**Glycine max LOC100810692 – 26S proteasome regulatory subunit RPN7**

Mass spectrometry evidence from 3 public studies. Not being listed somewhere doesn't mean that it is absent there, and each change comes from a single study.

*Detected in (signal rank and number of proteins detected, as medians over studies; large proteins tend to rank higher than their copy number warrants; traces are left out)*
  seed  rank 760 of 3500 (1 study)
  alternative protein food  rank 860 of 4300 (1 study)
  leaf  rank 1200 of 1900 (1 study)